Plasmodium falciparum PF3D7_0505600 – BCNT-C domain-containing protein

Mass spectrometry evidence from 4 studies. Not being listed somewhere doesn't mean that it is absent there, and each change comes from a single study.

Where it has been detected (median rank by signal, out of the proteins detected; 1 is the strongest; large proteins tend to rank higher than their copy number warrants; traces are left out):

* gametocytes | #2000 of 4300 (1 study)
* asexual blood stage (Plasmodium falciparum with Homo sapiens) | #2500 of 5900 (1 study)
* cultured cells | #2500 of 3800 (2 studies, 2200 to 2900)

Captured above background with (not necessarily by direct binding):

* BDP1-GFP pull-down vs control beads — GFP-trap pull-downs from nuclear extract of mixed-stage asexual Plasmodium falciparum 3D7 parasites — 6.5-fold (n=4)
* PF3D7_0306100-GFP pull-down vs control beads — GFP-trap pull-downs from nuclear extract of mixed-stage asexual Plasmodium falciparum 3D7 parasites — 4.7-fold (n=4)